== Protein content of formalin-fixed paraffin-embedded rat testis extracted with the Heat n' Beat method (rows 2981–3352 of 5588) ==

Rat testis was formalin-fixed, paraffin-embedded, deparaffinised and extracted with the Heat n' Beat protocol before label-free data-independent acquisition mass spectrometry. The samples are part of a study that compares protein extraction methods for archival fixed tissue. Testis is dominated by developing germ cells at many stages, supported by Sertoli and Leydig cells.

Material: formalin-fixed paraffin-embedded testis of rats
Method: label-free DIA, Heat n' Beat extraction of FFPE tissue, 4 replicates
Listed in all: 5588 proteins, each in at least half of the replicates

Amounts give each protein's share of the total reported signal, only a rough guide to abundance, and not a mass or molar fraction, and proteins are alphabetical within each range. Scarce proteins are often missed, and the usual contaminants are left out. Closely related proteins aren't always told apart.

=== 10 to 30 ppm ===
Abca3 (Phospholipid-transporting ATPase ABCA3); Abhd3 (Phospholipase ABHD3); AC109542.1; Acbd3; Acot8 (Acyl-coenzyme A thioesterase 8); Acsl6 (Long-chain-fatty-acid--CoA ligase); Adam32 (ADAM metallopeptidase domain 32); Ago2 (Protein argonaute-2); Agpat4 (1-acyl-sn-glycerol-3-phosphate acyltransferase delta); Agrn (Agrin); Agt (Angiotensinogen); Ak4 (Adenylate kinase 4, mitochondrial); Akap8l; Akr1b7 (Aldo-keto reductase family 1 member B7); Akt2 (non-specific serine/threonine protein kinase); Aldh4a1 (Delta-1-pyrroline-5-carboxylate dehydrogenase, mitochondrial); Ampd2 (AMP deaminase 2); Ank3; Ankrd17 (Ankyrin repeat domain-containing protein 17); Ankrd49 (Ankrd49 protein); Aox1 (Aldehyde oxidase 1).
Ap2s1 (AP-2 complex subunit sigma); Ap3s1 (Adaptor related protein complex 3 subunit sigma 1); Apoa2 (Apolipoprotein A-II); Apoc3 (Apolipoprotein C-III); Apoh; Appl1 (Adaptor protein, phosphotyrosine interacting with PH domain and leucine zipper 1); Arfgap3 (ADP-ribosylation factor GTPase-activating protein 3); Arhgap29 (Rho GTPase-activating protein 29); Arhgef1 (Rho guanine nucleotide exchange factor 1); Arid2 (AT-rich interactive domain-containing protein 2); Arl1 (ADP-ribosylation factor-like protein 1); Arl2 (ADP-ribosylation factor-like protein 2); Armc10 (Armadillo repeat-containing protein 10); Asph (Aspartate-beta-hydroxylase); Atg2b (Autophagy related 2B); Atg4b (Cysteine protease ATG4B); Atl2 (Atlastin GTPase 2); Atp6v1d (V-type proton ATPase subunit D); Atpaf2 (ATP synthase mitochondrial F1 complex assembly factor 2); Babam2 (BRISC and BRCA1-A complex member 2); Bcam (Basal cell adhesion molecule).
Bckdhb (2-oxoisovalerate dehydrogenase subunit beta, mitochondrial); Bin2 (Bridging integrator 2); Borcs6 (BLOC-1-related complex subunit 6); Btd (Biotinidase); Bud31 (Protein BUD31 homolog); Cab39l; Cand2 (Cullin-associated NEDD8-dissociated protein 2); Cavin3 (Caveolae-associated protein 3); Cbr4 (3-oxoacyl-[acyl-carrier-protein] reductase); Cc2d1b (Coiled-coil and C2 domain-containing protein 1B); Ccdc47 (PAT complex subunit CCDC47); Cd34 (CD34 antigen isoform 2); Cd55 (CD55 molecule (Cromer blood group)); Cdc42ep4 (CDC42 effector protein 4); Cdc73 (Parafibromin); Cdk16 (cyclin-dependent kinase); Cep192; Cfap91 (Cilia- and flagella-associated protein 91); Cfdp1 (Craniofacial development protein 1); Chkb (Choline/ethanolamine kinase); Chordc1 (Cysteine and histidine-rich domain-containing protein 1).
Clasp1 (Cytoplasmic linker associated protein 1); Cnn3 (Calponin-3); Cnot3 (CCR4-NOT transcription complex, subunit 3); Cog1 (Conserved oligomeric Golgi complex subunit 1); Cog3 (Conserved oligomeric Golgi complex subunit 3); Cog5 (Conserved oligomeric Golgi complex subunit 5); Colgalt1; Cops7b (COP9 signalosome subunit 7B); Coq8a (Atypical kinase COQ8A, mitochondrial); Cox7c (Cytochrome c oxidase subunit 7C, mitochondrial); Cpne1 (Copine-1); Crbn (Protein cereblon); Crip2 (Cysteine-rich protein 2); Crnkl1 (Crooked neck-like protein 1); Cryl1 (Lambda-crystallin homolog); Csk (Tyrosine-protein kinase CSK); Cylc2 (Cylicin 2); Cyld (Ubiquitin carboxyl-terminal hydrolase CYLD); Cyp2a1 (Cytochrome P450 2A1); Dcps (m7GpppX diphosphatase); Dcun1d5 (DCN1-like protein 5).
Ddx20 (Probable ATP-dependent RNA helicase DDX20); Defb24; Dguok (Deoxyguanosine kinase); Dhrs7b (Dehydrogenase/reductase SDR family member 7B); Dmrt1 (Doublesex and mab-3 related transcription factor 1); Dnaaf19 (Coiled-coil domain containing 103); Dnaaf8 (Dynein axonemal assembly factor 8); Dtd2; Dvl1 (Segment polarity protein dishevelled homolog DVL-1); Dxo (Decapping and exoribonuclease protein); Dydc1 (DPY30 domain containing 1); Dync1i1 (Cytoplasmic dynein 1 intermediate chain 1); Dync2i1 (Dynein 2 intermediate chain 1); Elac2 (Zinc phosphodiesterase ELAC protein 2); Emc1 (ER membrane protein complex subunit 1); ENSRNOG00000065543 (Histidine kinase/HSP90-like ATPase domain-containing protein); ENSRNOG00000067079 (Ig-like domain-containing protein); Entpd5 (Ectonucleoside triphosphate diphosphohydrolase 5); Epn1 (Epsin-1); Eps8 (Epidermal growth factor receptor kinase substrate 8); Erap1 (Endoplasmic reticulum aminopeptidase 1).
Esyt2 (Extended synaptotagmin-2); Exd2; Exoc6 (Exocyst complex component 6); Exoc8 (Exocyst complex component 8); Exosc9 (Exosome complex component RRP45); Fgl2 (Fibrinogen-like 2); Fhl3 (Four and a half LIM domains protein 3); Flii (FLII, actin remodeling protein); Fmr1 (Fragile X messenger ribonucleoprotein 1); Fn3krp (protein-ribulosamine 3-kinase); Folh1 (Glutamate carboxypeptidase 2); Fsd1l (Fibronectin type III and SPRY domain containing 1-like); Gatad2a (GATA zinc finger domain containing 2A); Ggnbp1 (Gametogenetin-binding protein 1); Gmfg (Glia maturation factor gamma); Gnai1 (Guanine nucleotide-binding protein G(i) subunit alpha-1); Gnaq; Gnl2 (Nucleolar GTP-binding protein 2); Golm2; Gopc (Golgi-associated PDZ and coiled-coil motif-containing protein); Gosr2 (Golgi SNAP receptor complex member 2).
Gpaa1; Gsk3b (Glycogen synthase kinase-3 beta); Gstt2 (Glutathione S-transferase theta-2); Gstz1 (Maleylacetoacetate isomerase); Gtf2a2 (Transcription initiation factor IIA subunit 2); Gyg1 (Glycogenin-1); H1-4 (Histone H1.4); H1-7 (Testis-specific H1 histone); Hddc2 (5'-deoxynucleotidase HDDC2); Hddc3 (Guanosine-3',5'-bis(diphosphate) 3'-pyrophosphohydrolase MESH1); Hectd3 (E3 ubiquitin-protein ligase HECTD3); Hibch (3-hydroxyisobutyryl-CoA hydrolase, mitochondrial); Hm13; Homer3 (Homer protein homolog 3); Hsdl1 (Inactive hydroxysteroid dehydrogenase-like protein 1); Hsf5 (Heat shock factor protein 5); Htatsf1 (17S U2 SnRNP complex component HTATSF1); Igf2bp1 (Insulin-like growth factor 2 mRNA-binding protein 1); Igf2r (Insulin-like growth factor 2 receptor); Igfbp7 (Insulin-like growth factor binding protein 7); Ilvbl (2-hydroxyacyl-CoA lyase 2).
Insl3 (Insulin-like 3); Ints13 (Integrator complex subunit 13); Iqank1 (IQ motif and ankyrin repeat containing 1); Iqcb1 (IQ calmodulin-binding motif-containing protein 1); Itm2c (Integral membrane protein 2C); Jmy (Junction mediating and regulatory protein, p53 cofactor); Kbtbd11 (Kelch repeat and BTB domain containing 11); Kdm1a; Kidins220 (Kinase D-interacting substrate of 220 kDa); Kifap3 (Kinesin-associated protein 3); Kifbp (KIF-binding protein); Kifc1 (Kinesin-like protein KIFC1); L3hypdh; Lactb (Serine beta-lactamase-like protein LACTB, mitochondrial); Larp4 (La ribonucleoprotein 4); Ldhal6b (L-lactate dehydrogenase); Lgals8 (Galectin-8); LOC100909977 (Leukocyte surface antigen CD47); LOC120099304 (DMRT-like family C1c1); Lrba (Lipopolysaccharide-responsive and beige-like anchor protein); Lrrc1 (Leucine-rich repeat-containing protein 1).
Lrrc34 (Leucine-rich repeat-containing protein 34); Lsr (Lipolysis-stimulated lipoprotein receptor); Lss (Lanosterol synthase); Lyzl6 (Lysozyme-like 6); Man2b1 (Alpha-mannosidase); Maob (Amine oxidase [flavin-containing] B); Map2 (Microtubule-associated protein); Mapk9 (Mitogen-activated protein kinase 9); Marchf10 (Probable E3 ubiquitin-protein ligase MARCHF10); Mbd3 (Methyl-CpG binding domain protein 3); Mbnl2 (Muscleblind-like protein 2); Mcam (Cell surface glycoprotein MUC18); Mcm4 (DNA replication licensing factor MCM4); Mettl21a (Protein N-lysine methyltransferase METTL21A); Mettl26 (Methyltransferase-like 26); Mfap1al1 (Microfibrillar-associated protein 1A like 1); Mfn1 (Mitofusin-1); Misp3 (MISP family member 3); Mnat1 (CDK-activating kinase assembly factor MAT1); Mob1a (MOB kinase activator 1A); Mob4 (MOB-like protein phocein).
Mre11 (Double-strand break repair protein MRE11); Mrpl34 (Large ribosomal subunit protein bL34m); Mrpl37 (Large ribosomal subunit protein mL37); Mrpl43 (Large ribosomal subunit protein mL43); Mrps16; Mrps21 (Mitochondrial ribosomal protein S21); Mrps22 (Mitochondrial ribosomal protein S22); Ms4a14; Msh2 (DNA mismatch repair protein); Mthfr (Methylenetetrahydrofolate reductase); Mtmr2; Myo1b (Unconventional myosin-Ib); Myo1d (Unconventional myosin-Id); Naa35 (N-alpha-acetyltransferase 35, NatC auxiliary subunit); Ndufb1 (NADH dehydrogenase [ubiquinone] 1 beta subcomplex subunit 1); Ndufb4 (NADH dehydrogenase [ubiquinone] 1 beta subcomplex subunit 4); Ndufs7; Necap2 (Adaptin ear-binding coat-associated protein 2); Nedd4l (E3 ubiquitin-protein ligase NEDD4-like); Nek9 (Serine/threonine-protein kinase Nek9); Nelfb (Negative elongation factor complex member B).
Nob1 (RNA-binding protein NOB1); Nsmce1 (Non-structural maintenance of chromosomes element 1 homolog); Nsun2 (tRNA (cytosine(34)-C(5))-methyltransferase); Nudcd1 (NudC domain-containing protein 1); Nudt2 (Bis(5'-nucleosyl)-tetraphosphatase [asymmetrical]); Nup210l (Nucleoporin 210-like); Nup35 (Nucleoporin NUP35); Nup50-ps1; Nup88 (Nuclear pore complex protein Nup88); Odad4 (Outer dynein arm-docking complex subunit 4); Ogfr (Opioid growth factor receptor); Opa1 (Dynamin-like GTPase OPA1, mitochondrial); Orm1 (Alpha-1-acid glycoprotein); Osbpl1a (Oxysterol-binding protein-related protein 1); Osbpl8 (Oxysterol-binding protein); Pacs2 (Phosphofurin acidic cluster sorting protein 2); Pafah2 (Platelet-activating factor acetylhydrolase 2, cytoplasmic); Pank4 (4'-phosphopantetheine phosphatase); Paox (Polyamine oxidase); Papola (Poly(A) polymerase); Pasd1 (PAS domain containing repressor 1).
Pcbd1 (Pterin-4-alpha-carbinolamine dehydratase); Pdlim5 (PDZ and LIM domain protein 5); Pex19 (Peroxisomal biogenesis factor 19); Pfn3 (Profilin-3); Phyh (Phytanoyl-CoA dioxygenase, peroxisomal); Pi4k2a (Phosphatidylinositol 4-kinase type 2-alpha); Pip4p1 (Type 1 phosphatidylinositol 4,5-bisphosphate 4-phosphatase); Pkig (cAMP-dependent protein kinase inhibitor gamma); Pkn1 (Serine/threonine-protein kinase N1); Pkn2 (Serine/threonine-protein kinase N2); Plcb3 (1-phosphatidylinositol 4,5-bisphosphate phosphodiesterase); Plekha5 (Pleckstrin homology domain containing A5); Pml (PML nuclear body scaffold); Pold1 (DNA polymerase); Pon2 (Serum paraoxonase/arylesterase 2); Ppa2; Ppp1r12c (Protein phosphatase 1 regulatory subunit); Ppp1r8; Prr33 (Proline rich 33); Prune1 (Exopolyphosphatase PRUNE1); Psme3ip1.
Psph (Phosphoserine phosphatase); Ptgis (Prostacyclin synthase); Ptpn23 (Tyrosine-protein phosphatase non-receptor type 23); Pudp (Pseudouridine-5'-phosphatase); Q66H33 (Uncharacterized protein C3orf38 homolog); Q6AYN3 (Uncharacterized protein C10orf62 homolog); Rab2b; Rad21 (RAD21 cohesin complex component); Rai14 (Ankycorbin); Ralgps2 (Ral GEF with PH domain and SH3 binding motif 2); Rap2a; Rars2 (Probable arginine--tRNA ligase, mitochondrial); Rassf2 (Ras association domain-containing protein 2); Rbbp5 (Retinoblastoma-binding protein 5); Rbm12 (RNA-binding protein 12); Rbm15 (RNA-binding protein 15); Rbm42 (RNA-binding protein 42); Rbm46 (Probable RNA-binding protein 46); Rbms1 (RNA-binding motif, single-stranded-interacting protein 1); Rbp4 (Retinol-binding protein 4); Rfc2 (Replication factor C subunit 2).
Rfx2 (DNA-binding protein RFX2); Rheb (GTP-binding protein Rheb); Ribc1 (RIB43A-like with coiled-coils protein 1); Rnasek (BPTF-associated chromatin complex component 1); Rnmt (mRNA cap guanine-N(7) methyltransferase); Rock2 (Rho-associated protein kinase); Rpp30 (Ribonuclease P/MRP subunit p30); Rprd2 (Regulation of nuclear pre-mRNA domain containing 2); RT1-CE5; Rtn4ip1; Rwdd4 (RWD domain-containing protein 4); S100b (Protein S100-B); Saal1 (Protein SAAL1); Sart1 (U4/U6.U5 tri-snRNP-associated protein 1); Scfd2 (Sec1 family domain containing 2); Scyl2 (SCY1-like protein 2); Sec11a (Signal peptidase complex catalytic subunit SEC11A); Sec16a (Protein transport protein sec16); Sel1l (SEL1L adaptor subunit of SYVN1 ubiquitin ligase); Selenof (Selenoprotein F); Serpinb1a (Leukocyte elastase inhibitor A).
Serpinf2 (Serpin family F member 2); Sh3glb2; Sirt1; Slc25a13 (Electrogenic aspartate/glutamate antiporter SLC25A13, mitochondrial); Smg9 (Nonsense-mediated mRNA decay factor SMG9); Snapin (SNARE-associated protein Snapin); Snx33 (Sorting nexin); Sorbs2 (Sorbin and SH3 domain containing 2); Sparc (SPARC); Spata33; Spmip8 (Sperm microtubule inner protein 8); Ssh2 (protein-serine/threonine phosphatase); Ssu72 (RNA polymerase II subunit A C-terminal domain phosphatase SSU72); Ssx2ip (Afadin- and alpha-actinin-binding protein); Stk24 (Serine/threonine-protein kinase 24); Stk38 (non-specific serine/threonine protein kinase); Strbp (Spermatid perinuclear RNA-binding protein); Strn4 (Striatin 4); Sult1c2a (Sulfotransferase 1C2A); Supt6h (Transcription elongation factor SPT6); Syce2.
Sympk (Symplekin scaffold protein); Tektl1 (Tektin-like protein 1); Tex12 (Testis expressed 12); Them5 (Thioesterase superfamily member 5); Thoc6 (THO complex subunit 6 homolog); Tmx3 (protein disulfide-isomerase); Tnik (non-specific serine/threonine protein kinase); Tnpo2 (Transportin 2); Tnpo3 (Transportin 3); Tor1aip2 (Torsin-1A-interacting protein 2); Tp53rka (non-specific serine/threonine protein kinase); Tpbgl; Tpgs1 (Tubulin polyglutamylase complex subunit 1); Tprkb (EKC/KEOPS complex subunit TPRKB); Tpx2 (TPX2, microtubule nucleation factor); Trappc11 (Trafficking protein particle complex subunit 11); Trappc12 (Trafficking protein particle complex subunit 12); Trappc13 (Trafficking protein particle complex subunit 13); Trappc8 (Trafficking protein particle complex subunit 8); Trim27 (RING-type E3 ubiquitin transferase); Trim7 (RING-type E3 ubiquitin transferase).
Trip11 (Thyroid hormone receptor interactor 11); Tsc22d2 (TSC22 domain family, member 2); Tusc3 (Tumor suppressor candidate 3); Txndc9 (Thioredoxin domain-containing protein 9); Ubac1 (Ubiquitin-associated domain-containing protein 1); Ube2f (NEDD8-conjugating enzyme UBE2F); Ube2g1 (Ubiquitin-conjugating enzyme E2 G1); Ube2g2; Ube4b (Ubiquitin conjugation factor E4); Ubqln4 (Ubiquilin-4); Ubxn11 (UBX domain-containing protein 11); Uck1 (Uridine-cytidine kinase); Ugt1a7c; Unc45a (Protein unc-45 homolog A); Uqcc2 (Ubiquinol-cytochrome-c reductase complex assembly factor 2); Use1 (Vesicle transport protein USE1); Usp10 (Ubiquitin carboxyl-terminal hydrolase 10); Usp11 (Ubiquitin carboxyl-terminal hydrolase 11); Usp15 (Ubiquitin carboxyl-terminal hydrolase 15); Usp40 (ubiquitinyl hydrolase 1); Vasp (Vasodilator-stimulated phosphoprotein).
Vnn1 (Pantetheinase); Vps11 (Vacuolar protein sorting-associated protein 11 homolog); Vps28 (Vacuolar protein sorting-associated protein 28 homolog); Vps33a (Vacuolar protein sorting-associated protein 33A); Vps36 (Vacuolar protein-sorting-associated protein 36); Vps51 (Vacuolar protein sorting-associated protein 51 homolog); Wdr18 (WD repeat-containing protein 18); Wdr48 (WD repeat-containing protein 48); Wdr70 (WD repeat-containing protein 70); Wtap (Pre-mRNA-splicing regulator WTAP); Zbed5 (Zinc finger BED-type containing 5); Zc2hc1b (Zinc finger, C2HC-type containing 1B); Zc3h7b (Zinc finger CCCH-type containing 7B); Zdhhc13; Zfp638 (Zinc finger protein 638).